# XDH Xanthine dehydrogenase/oxidase in Bos taurus [P80457]

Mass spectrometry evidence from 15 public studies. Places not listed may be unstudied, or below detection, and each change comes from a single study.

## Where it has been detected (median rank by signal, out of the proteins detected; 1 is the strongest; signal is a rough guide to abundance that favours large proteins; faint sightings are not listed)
* Brie cheese (microbial community with Bos taurus); #10 of 1400 (1 study)
* milk (Bos mutus with Bos taurus); #7 of 410 (1 study)
* cottage cheese (microbial community with Bos taurus); #12 of 700 (1 study)
* milk; #10 of 400 (3 studies, 9 to 21)
* yogurt (microbial community with Bos taurus); #13 of 580 (1 study)
* sour cream (microbial community with Bos taurus); #11 of 400 (1 study)
* kefir (microbial community with Bos taurus); #35 of 390 (1 study)
* liver; #160 of 720 (1 study)
* endometrial epithelial cells; #330 of 1700 (1 study)
* kidney; #630 of 5200 (1 study)
* peripheral blood lymphocytes; #380 of 1900 (1 study)
* rumen wall; #290 of 560 (1 study)
* submandibular gland; #830 of 3100 (1 study)
* MDBK cells; #940 of 3100 (1 study)
* MDBK cells (Bos taurus with Caprine alphaherpesvirus 1); #950 of 3100 (1 study)
* myoblasts; #1400 of 4800 (1 study)
* rumen epithelium; #1300 of 3000 (1 study)
* arcuate nucleus; #1600 of 4300 (1 study)
* testis; #1800 of 4400 (1 study)

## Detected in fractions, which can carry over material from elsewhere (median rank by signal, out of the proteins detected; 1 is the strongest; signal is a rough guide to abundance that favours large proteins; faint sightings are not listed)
* milk, extracellular vesicles; #15 of 500 (2 studies, 8 to 22)
* infant formula, extracellular vesicles; #18 of 480 (1 study)

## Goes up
* conventional differentiation medium vs undifferentiated myoblasts in myoblast medium [primary bovine myoblast lines derived from skeletal muscle and expanded in culture]: 1.5x (n=2)

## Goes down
* pokeweed mitogen (48 h) vs unstimulated, in BNP immune deviant cows [peripheral blood lymphocytes of cows whose calves had bovine neonatal pancytopenia (immune deviant phenotype)]: 6.8x (n=2)